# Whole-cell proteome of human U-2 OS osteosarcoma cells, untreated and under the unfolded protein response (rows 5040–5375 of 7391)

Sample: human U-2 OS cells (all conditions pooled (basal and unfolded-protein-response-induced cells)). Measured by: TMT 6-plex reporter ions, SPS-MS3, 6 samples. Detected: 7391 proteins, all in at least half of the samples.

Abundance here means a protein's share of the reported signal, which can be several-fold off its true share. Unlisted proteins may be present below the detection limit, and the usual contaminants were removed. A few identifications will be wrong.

  GPRASP2 – G-protein coupled receptor-associated sorting protein 2  26 ppm
  CSNK1G1 – Casein kinase I isoform gamma-1  26 ppm
  RETREG3 – Reticulophagy regulator 3  26 ppm
  NPRL3 – GATOR1 complex protein NPRL3  26 ppm
  DYSF – Dysferlin  26 ppm
  STOM – Stomatin  26 ppm
  EEF1E1 – Eukaryotic translation elongation factor 1 epsilon-1  26 ppm
  AP5B1 – AP-5 complex subunit beta-1  26 ppm
  WBP4 – WW domain-binding protein 4  26 ppm
  CDC42EP2 – Cdc42 effector protein 2  26 ppm
  KLHL11 – Kelch-like protein 11  26 ppm
  EDEM3 – ER degradation-enhancing alpha-mannosidase-like protein 3  26 ppm
  ASB1 – Ankyrin repeat and SOCS box protein 1  26 ppm
  THTPA – Thiamine-triphosphatase  26 ppm
  GAS2L1 – GAS2-like protein 1  26 ppm
  RAB2B – Ras-related protein Rab-2B  26 ppm
  CCDC85B – Coiled-coil domain-containing protein 85B  26 ppm
  CRBN – Protein cereblon  26 ppm
  ARID4A – AT-rich interactive domain-containing protein 4A  26 ppm
  ZKSCAN1 – Zinc finger protein with KRAB and SCAN domains 1  26 ppm
  ZFP36L1 – mRNA decay activator protein ZFP36L1  26 ppm
  NFRKB – Nuclear factor related to kappa-B-binding protein  26 ppm
  TGFBRAP1 – Transforming growth factor-beta receptor-associated protein 1  26 ppm
  PPP2CB – Serine/threonine-protein phosphatase 2A catalytic subunit beta isoform  26 ppm
  PLXNA1 – Plexin-A1  26 ppm
  DPCD – Protein DPCD  26 ppm
  TAMM41 – Phosphatidate cytidylyltransferase, mitochondrial  26 ppm
  MED10 – Mediator of RNA polymerase II transcription subunit 10  26 ppm
  RAB4B – Ras-related protein Rab-4B  26 ppm
  WDR73 – Integrator complex assembly factor WDR73  26 ppm
  GPCPD1 – Glycerophosphocholine phosphodiesterase GPCPD1  26 ppm
  SUMO1 – Small ubiquitin-related modifier 1  26 ppm
  ALAD – Delta-aminolevulinic acid dehydratase  26 ppm
  PTPN9 – Tyrosine-protein phosphatase non-receptor type 9  26 ppm
  ACTBL2 – Beta-actin-like protein 2  26 ppm
  HSBP1 – Heat shock factor-binding protein 1  26 ppm
  UBQLN2 – Ubiquilin-2  26 ppm
  PI4KB – Phosphatidylinositol 4-kinase beta  26 ppm
  ASPHD2 – Aspartate beta-hydroxylase domain-containing protein 2  26 ppm
  DGLUCY – D-glutamate cyclase, mitochondrial  26 ppm
  RNF181 – E3 ubiquitin-protein ligase RNF181  26 ppm
  FPGS – Folylpolyglutamate synthase, mitochondrial  26 ppm
  PUS10 – tRNA pseudouridine synthase Pus10  26 ppm
  PTPRG – Receptor-type tyrosine-protein phosphatase gamma  26 ppm
  BTF3L4 – Transcription factor BTF3 homolog 4  26 ppm
  EFR3A – Protein EFR3 homolog A  26 ppm
  ZBTB7A – Zinc finger and BTB domain-containing protein 7A  26 ppm
  CTSL – Procathepsin L  26 ppm
  PIKFYVE – 1-phosphatidylinositol 3-phosphate 5-kinase  26 ppm
  DXO – Decapping and exoribonuclease protein  26 ppm
  DONSON – Protein downstream neighbor of Son  26 ppm
  ELFN2 – Protein phosphatase 1 regulatory subunit 29  26 ppm
  UBE2V2 – Ubiquitin-conjugating enzyme E2 variant 2  26 ppm
  AIRIM – AFG2-interacting ribosome maturation factor  26 ppm
  GLRX – Glutaredoxin-1  25 ppm
  HERPUD2 – Homocysteine-responsive endoplasmic reticulum-resident ubiquitin-like domain member 2 protein  25 ppm
  ZNF277 – Zinc finger protein 277  25 ppm
  SHQ1 – Protein SHQ1 homolog  25 ppm
  ZNF580 – Zinc finger protein 580  25 ppm
  DESI2 – Deubiquitinase DESI2  25 ppm
  TMEM11 – Transmembrane protein 11, mitochondrial  25 ppm
  UHRF2 – E3 ubiquitin-protein ligase UHRF2  25 ppm
  NR1H2 – Oxysterols receptor LXR-beta  25 ppm
  EXOG – Nuclease EXOG, mitochondrial  25 ppm
  EIF4EBP1 – Eukaryotic translation initiation factor 4E-binding protein 1  25 ppm
  EIF4E – Eukaryotic translation initiation factor 4E  25 ppm
  SIL1 – Nucleotide exchange factor SIL1  25 ppm
  INO80C – INO80 complex subunit C  25 ppm
  RALB – Ras-related protein Ral-B  25 ppm
  SUMO2 – Small ubiquitin-related modifier 2  25 ppm
  TSPAN6 – Tetraspanin-6  25 ppm
  CASP2 – Caspase-2  25 ppm
  GAP43 – Neuromodulin  25 ppm
  ZNF280D – Zinc finger protein 280D  25 ppm
  GRPEL2 – GrpE protein homolog 2, mitochondrial  25 ppm
  LRRC20 – Leucine-rich repeat-containing protein 20  25 ppm
  LMTK2 – Serine/threonine-protein kinase LMTK2  25 ppm
  NEMP1 – Nuclear envelope integral membrane protein 1  25 ppm
  TMX4 – Thioredoxin-related transmembrane protein 4  25 ppm
  TDRD7 – Tudor domain-containing protein 7  25 ppm
  PTCD2 – Pentatricopeptide repeat-containing protein 2, mitochondrial  25 ppm
  MAF1 – Repressor of RNA polymerase III transcription MAF1 homolog  25 ppm
  NDOR1 – NADPH-dependent diflavin oxidoreductase 1  25 ppm
  SMG5 – Nonsense-mediated mRNA decay factor SMG5  25 ppm
  TIMM23 – Mitochondrial import inner membrane translocase subunit Tim23  25 ppm
  ELF2 – ETS-related transcription factor Elf-2  25 ppm
  DCAF7 – DDB1- and CUL4-associated factor 7  25 ppm
  FBXO11 – F-box only protein 11  25 ppm
  ZDHHC5 – Palmitoyltransferase ZDHHC5  25 ppm
  ARF5 – ADP-ribosylation factor 5  25 ppm
  KIF1A – Kinesin-like protein KIF1A  25 ppm
  TAB2 – TGF-beta-activated kinase 1 and MAP3K7-binding protein 2  25 ppm
  RANBP10 – Ran-binding protein 10  25 ppm
  TRMT13 – tRNA:m(4)X modification enzyme TRM13 homolog  25 ppm
  RNF25 – E3 ubiquitin-protein ligase RNF25  25 ppm
  EZH2 – Histone-lysine N-methyltransferase EZH2  25 ppm
  LRRC8E – Volume-regulated anion channel subunit LRRC8E  25 ppm
  AP5Z1 – AP-5 complex subunit zeta-1  25 ppm
  HMGXB4 – HMG domain-containing protein 4  25 ppm
  SLC7A6OS – Probable RNA polymerase II nuclear localization protein SLC7A6OS  25 ppm
  FRMD5 – FERM domain-containing protein 5  25 ppm
  UBAC1 – Ubiquitin-associated domain-containing protein 1  25 ppm
  LRRC1 – Leucine-rich repeat-containing protein 1  25 ppm
  CUSTOS – Protein CUSTOS  25 ppm
  NDUFB8 – NADH dehydrogenase [ubiquinone] 1 beta subcomplex subunit 8, mitochondrial  25 ppm
  HPS3 – BLOC-2 complex member HPS3  25 ppm
  PSEN1 – Presenilin-1  25 ppm
  MTMR14 – Phosphatidylinositol-3,5-bisphosphate 3-phosphatase MTMR14  25 ppm
  CCN1 – CCN family member 1  25 ppm
  BMI1 – Polycomb complex protein BMI-1  25 ppm
  HAGH – Hydroxyacylglutathione hydrolase, mitochondrial  25 ppm
  NAXD – ATP-dependent (S)-NAD(P)H-hydrate dehydratase  25 ppm
  NDUFAF1 – Complex I intermediate-associated protein 30, mitochondrial  25 ppm
  PLCG2 – 1-phosphatidylinositol 4,5-bisphosphate phosphodiesterase gamma-2  25 ppm
  SH3D19 – SH3 domain-containing protein 19  25 ppm
  C2orf69 – Mitochondrial protein C2orf69  25 ppm
  TRAF3IP1 – TRAF3-interacting protein 1  25 ppm
  NUMBL – Numb-like protein  25 ppm
  RASSF2 – Ras association domain-containing protein 2  25 ppm
  MOB2 – MOB kinase activator 2  25 ppm
  POLR2J – DNA-directed RNA polymerase II subunit RPB11-a  25 ppm
  TRAPPC13 – Trafficking protein particle complex subunit 13  24 ppm
  ANAPC10 – Anaphase-promoting complex subunit 10  24 ppm
  ZC3H3 – Zinc finger CCCH domain-containing protein 3  24 ppm
  SHKBP1 – SH3KBP1-binding protein 1  24 ppm
  PTTG1IP – Pituitary tumor-transforming gene 1 protein-interacting protein  24 ppm
  CETN3 – Centrin-3  24 ppm
  ANKRD40 – Ankyrin repeat domain-containing protein 40  24 ppm
  NDUFA2 – NADH dehydrogenase [ubiquinone] 1 alpha subcomplex subunit 2  24 ppm
  H6PD – GDH/6PGL endoplasmic bifunctional protein  24 ppm
  SELENOO – Protein adenylyltransferase SelO, mitochondrial  24 ppm
  TRPS1 – Zinc finger transcription factor Trps1  24 ppm
  E2F4 – Transcription factor E2F4  24 ppm
  CDAN1 – Codanin-1  24 ppm
  PRMT6 – Protein arginine N-methyltransferase 6  24 ppm
  EPHX2 – Bifunctional epoxide hydrolase 2  24 ppm
  SRSF2 – Serine/arginine-rich splicing factor 2  24 ppm
  CGREF1 – Cell growth regulator with EF hand domain protein 1  24 ppm
  TADA2B – Transcriptional adapter 2-beta  24 ppm
  DDB2 – DNA damage-binding protein 2  24 ppm
  TANGO6 – Transport and Golgi organization protein 6 homolog  24 ppm
  BRAP – BRCA1-associated protein  24 ppm
  COX16 – Cytochrome c oxidase assembly protein COX16 homolog, mitochondrial  24 ppm
  TUBB4A – Tubulin beta-4A chain  24 ppm
  NOL4L – Nucleolar protein 4-like  24 ppm
  AUH – Methylglutaconyl-CoA hydratase, mitochondrial  24 ppm
  VPS37B – Vacuolar protein sorting-associated protein 37B  24 ppm
  TOM1L2 – TOM1-like protein 2  24 ppm
  FER – Tyrosine-protein kinase Fer  24 ppm
  QPCTL – Glutaminyl-peptide cyclotransferase-like protein  24 ppm
  PGK2 – Phosphoglycerate kinase 2  24 ppm
  MT2A – Metallothionein-2  24 ppm
  LPCAT3 – Lysophospholipid acyltransferase 5  24 ppm
  NCOA6 – Nuclear receptor coactivator 6  24 ppm
  SIRT5 – NAD-dependent protein deacylase sirtuin-5, mitochondrial  24 ppm
  DYNLL2 – Dynein light chain 2, cytoplasmic  24 ppm
  GM2A – Ganglioside GM2 activator  24 ppm
  IMUP – Immortalization up-regulated protein  24 ppm
  SLC43A3 – Equilibrative nucleobase transporter 1  24 ppm
  PARVB – Beta-parvin  24 ppm
  CASTOR1 – Cytosolic arginine sensor for mTORC1 subunit 1  24 ppm
  RAB5A – Ras-related protein Rab-5A  24 ppm
  TLK2 – Serine/threonine-protein kinase tousled-like 2  24 ppm
  MAPK7 – Mitogen-activated protein kinase 7  24 ppm
  SLC25A11 – Mitochondrial 2-oxoglutarate/malate carrier protein  24 ppm
  CEP112 – Centrosomal protein of 112 kDa  24 ppm
  LONP2 – Lon protease homolog 2, peroxisomal  24 ppm
  MED29 – Mediator of RNA polymerase II transcription subunit 29  24 ppm
  ANXA8L1 – Annexin A8-like protein 1  24 ppm
  TBC1D9B – TBC1 domain family member 9B  24 ppm
  TAF7 – Transcription initiation factor TFIID subunit 7  24 ppm
  SCAMP4 – Secretory carrier-associated membrane protein 4  24 ppm
  CENPI – Centromere protein I  24 ppm
  SUDS3 – Sin3 histone deacetylase corepressor complex component SDS3  24 ppm
  IFT56 – Intraflagellar transport protein 56  24 ppm
  TNRC6A – Trinucleotide repeat-containing gene 6A protein  24 ppm
  ZNF146 – Zinc finger protein OZF  24 ppm
  ATP11C – Phospholipid-transporting ATPase IG  24 ppm
  PAFAH2 – Platelet-activating factor acetylhydrolase 2, cytoplasmic  24 ppm
  PRPF18 – Pre-mRNA-splicing factor 18  24 ppm
  TMSB10 – Thymosin beta-10  24 ppm
  H3-3A – Histone H3.3  24 ppm
  PCCA – Propionyl-CoA carboxylase alpha chain, mitochondrial  24 ppm
  CNOT9 – CCR4-NOT transcription complex subunit 9  24 ppm
  ZNF280C – Zinc finger protein 280C  23 ppm
  ACP2 – Lysosomal acid phosphatase  23 ppm
  MARK1 – Serine/threonine-protein kinase MARK1  23 ppm
  STAMBPL1 – AMSH-like protease  23 ppm
  ACTR5 – Actin-related protein 5  23 ppm
  RPL39 – Large ribosomal subunit protein eL39  23 ppm
  SH2B1 – SH2B adapter protein 1  23 ppm
  MTX3 – Metaxin-3  23 ppm
  HRAS – GTPase HRas  23 ppm
  TM9SF1 – Transmembrane 9 superfamily member 1  23 ppm
  TEF – Thyrotroph embryonic factor  23 ppm
  WLS – Protein wntless homolog  23 ppm
  MADD – MAP kinase-activating death domain protein  23 ppm
  TMED2 – Transmembrane emp24 domain-containing protein 2  23 ppm
  PRNP – Major prion protein  23 ppm
  IRF9 – Interferon regulatory factor 9  23 ppm
  MAPKAP1 – Target of rapamycin complex 2 subunit MAPKAP1  23 ppm
  RASA2 – Ras GTPase-activating protein 2  23 ppm
  SHARPIN – Sharpin  23 ppm
  CACNB3 – Voltage-dependent L-type calcium channel subunit beta-3  23 ppm
  HDAC8 – Histone deacetylase 8  23 ppm
  ZNHIT6 – Box C/D snoRNA protein 1  23 ppm
  MCUB – Calcium uniporter regulatory subunit MCUb, mitochondrial  23 ppm
  KDM6A – Lysine-specific demethylase 6A  23 ppm
  EML1 – Echinoderm microtubule-associated protein-like 1  23 ppm
  EXTL3 – Exostosin-like 3  23 ppm
  R3HCC1L – Coiled-coil domain-containing protein R3HCC1L  23 ppm
  FEM1B – Protein fem-1 homolog B  23 ppm
  DNMT3A – DNA (cytosine-5)-methyltransferase 3A  23 ppm
  CA13 – Carbonic anhydrase 13  23 ppm
  FAM83G – Protein FAM83G  23 ppm
  FPGT – Fucose-1-phosphate guanylyltransferase  23 ppm
  TSPO – Translocator protein  23 ppm
  MED27 – Mediator of RNA polymerase II transcription subunit 27  23 ppm
  UQCRH – Cytochrome b-c1 complex subunit 6, mitochondrial  23 ppm
  NUDT4 – Diphosphoinositol polyphosphate phosphohydrolase 2  23 ppm
  GMNN – Geminin  23 ppm
  ZNF768 – Zinc finger protein 768  23 ppm
  BTD – Biotinidase  23 ppm
  MRPL35 – Large ribosomal subunit protein bL35m  23 ppm
  TYW5 – tRNA wybutosine-synthesizing protein 5  23 ppm
  SLC26A2 – Sulfate transporter  23 ppm
  CLEC16A – Protein CLEC16A  23 ppm
  NDUFAF4 – NADH dehydrogenase [ubiquinone] 1 alpha subcomplex assembly factor 4  23 ppm
  DCAF11 – DDB1- and CUL4-associated factor 11  23 ppm
  NUBPL – Iron-sulfur cluster transfer protein NUBPL  23 ppm
  ADAT3 – Probable inactive tRNA-specific adenosine deaminase-like protein 3  23 ppm
  NCOR1 – Nuclear receptor corepressor 1  23 ppm
  FAM118B – Protein FAM118B  23 ppm
  RAB8A – Ras-related protein Rab-8A  23 ppm
  GPX1 – Glutathione peroxidase 1  23 ppm
  PLPP2 – Phospholipid phosphatase 2  23 ppm
  COMTD1 – Catechol O-methyltransferase domain-containing protein 1  23 ppm
  ATPAF1 – ATP synthase mitochondrial F1 complex assembly factor 1  23 ppm
  BCKDK – Branched-chain alpha-ketoacid dehydrogenase kinase  22 ppm
  PCBP3 – Poly(rC)-binding protein 3  22 ppm
  PRMT7 – Protein arginine N-methyltransferase 7  22 ppm
  ANKRD27 – Ankyrin repeat domain-containing protein 27  22 ppm
  PIGO – GPI ethanolamine phosphate transferase 3, catalytic subunit  22 ppm
  CHST14 – Carbohydrate sulfotransferase 14  22 ppm
  NFIA – Nuclear factor 1 A-type  22 ppm
  TMCC1 – Transmembrane and coiled-coil domains protein 1  22 ppm
  GOSR2 – Golgi SNAP receptor complex member 2  22 ppm
  MAP2 – Microtubule-associated protein 2  22 ppm
  TIMM13 – Mitochondrial import inner membrane translocase subunit Tim13  22 ppm
  PEX13 – Peroxisomal membrane protein PEX13  22 ppm
  ITPK1 – Inositol-tetrakisphosphate 1-kinase  22 ppm
  RIMKLB – Beta-citrylglutamate synthase B  22 ppm
  DHX32 – Putative pre-mRNA-splicing factor ATP-dependent RNA helicase DHX32  22 ppm
  PARL – Presenilin-associated rhomboid-like protein, mitochondrial  22 ppm
  TRIT1 – tRNA dimethylallyltransferase  22 ppm
  SNX24 – Sorting nexin-24  22 ppm
  DEGS1 – Sphingolipid delta(4)-desaturase DES1  22 ppm
  FHIP1B – FHF complex subunit HOOK-interacting protein 1B  22 ppm
  DCAF12L1 – DDB1- and CUL4-associated factor 12-like protein 1  22 ppm
  NRP1 – Neuropilin-1  22 ppm
  CLK3 – Dual specificity protein kinase CLK3  22 ppm
  ZBED1 – E3 SUMO-protein ligase ZBED1  22 ppm
  HENMT1 – Small RNA 2'-O-methyltransferase  22 ppm
  GOSR1 – Golgi SNAP receptor complex member 1  22 ppm
  PANX1 – Pannexin-1  22 ppm
  OSBPL1A – Oxysterol-binding protein-related protein 1  22 ppm
  MIA2 – Melanoma inhibitory activity protein 2  22 ppm
  KCTD9 – BTB/POZ domain-containing protein KCTD9  22 ppm
  TATDN3 – Deoxyribonuclease TATDN3  22 ppm
  UXS1 – UDP-glucuronic acid decarboxylase 1  22 ppm
  TSSC4 – U5 small nuclear ribonucleoprotein TSSC4  22 ppm
  EHD3 – EH domain-containing protein 3  22 ppm
  NUDT10 – Diphosphoinositol polyphosphate phosphohydrolase 3-alpha  22 ppm
  RPS29 – Small ribosomal subunit protein uS14  22 ppm
  RAD54B – DNA repair and recombination protein RAD54B  22 ppm
  GRK3 – G protein-coupled receptor kinase 3  22 ppm
  GON7 – EKC/KEOPS complex subunit GON7  22 ppm
  TRAPPC2B – Trafficking protein particle complex subunit 2B  22 ppm
  ARHGEF26 – Rho guanine nucleotide exchange factor 26  22 ppm
  PUDP – Pseudouridine-5'-phosphatase  22 ppm
  BRMS1 – Breast cancer metastasis-suppressor 1  22 ppm
  BID – BH3-interacting domain death agonist  22 ppm
  MMS22L – Protein MMS22-like  22 ppm
  KCTD10 – BTB/POZ domain-containing adapter for CUL3-mediated RhoA degradation protein 3  22 ppm
  CCDC97 – Coiled-coil domain-containing protein 97  22 ppm
  CD109 – CD109 antigen  22 ppm
  LZTR1 – Leucine-zipper-like transcriptional regulator 1  22 ppm
  CDK5 – Cyclin-dependent kinase 5  22 ppm
  MIEN1 – Migration and invasion enhancer 1  22 ppm
  CDR2L – Cerebellar degeneration-related protein 2-like  21 ppm
  LPIN2 – Phosphatidate phosphatase LPIN2  21 ppm
  CHTOP – Chromatin target of PRMT1 protein  21 ppm
  PHF21A – PHD finger protein 21A  21 ppm
  GCDH – Glutaryl-CoA dehydrogenase, mitochondrial  21 ppm
  CHMP1B – Charged multivesicular body protein 1b  21 ppm
  PALM3 – Paralemmin-3  21 ppm
  TMEM115 – Transmembrane protein 115  21 ppm
  PRAF2 – PRA1 family protein 2  21 ppm
  MCM10 – Protein MCM10 homolog  21 ppm
  GCSH – Glycine cleavage system H protein, mitochondrial  21 ppm
  UBXN4 – UBX domain-containing protein 4  21 ppm
  UNC13B – Protein unc-13 homolog B  21 ppm
  CNNM4 – Metal transporter CNNM4  21 ppm
  ARF3 – ADP-ribosylation factor 3  21 ppm
  AGO1 – Protein argonaute-1  21 ppm
  CENPS – Centromere protein S  21 ppm
  FBXO5 – F-box only protein 5  21 ppm
  PHF12 – PHD finger protein 12  21 ppm
  C19orf25 – UPF0449 protein C19orf25  21 ppm
  FUCA1 – Tissue alpha-L-fucosidase  21 ppm
  OSTM1 – Osteopetrosis-associated transmembrane protein 1  21 ppm
  SEC14L1 – SEC14-like protein 1  21 ppm
  ANTXR1 – Anthrax toxin receptor 1  21 ppm
  SPANXB1 – Sperm protein associated with the nucleus on the X chromosome B1  21 ppm
  TIMM8B – Mitochondrial import inner membrane translocase subunit Tim8 B  21 ppm
  SELENOF – Selenoprotein F  21 ppm
  NOMO1 – BOS complex subunit NOMO1  21 ppm
  BRCA2 – Breast cancer type 2 susceptibility protein  21 ppm
  COP1 – E3 ubiquitin-protein ligase COP1  21 ppm
  RHOC – Rho-related GTP-binding protein RhoC  21 ppm
  ODF2 – Outer dense fiber protein 2  21 ppm
  MYL9 – Myosin regulatory light polypeptide 9  21 ppm
  RMI2 – RecQ-mediated genome instability protein 2  21 ppm
  TBC1D20 – TBC1 domain family member 20  21 ppm
  RAB1B – Ras-related protein Rab-1B  21 ppm
  CHD7 – Chromodomain-helicase-DNA-binding protein 7  21 ppm
  SSBP3 – Single-stranded DNA-binding protein 3  21 ppm
  POMGNT2 – Protein O-linked-mannose beta-1,4-N-acetylglucosaminyltransferase 2  21 ppm
  EPM2AIP1 – EPM2A-interacting protein 1  21 ppm
  SPNS1 – Protein spinster homolog 1  21 ppm
  GNAT3 – Guanine nucleotide-binding protein G(t) subunit alpha-3  21 ppm
  NUB1 – NEDD8 ultimate buster 1  21 ppm
  MOXD1 – DBH-like monooxygenase protein 1  21 ppm
  TMED3 – Transmembrane emp24 domain-containing protein 3  21 ppm
  MPP7 – MAGUK p55 subfamily member 7  21 ppm
  MOB3A – MOB kinase activator 3A  21 ppm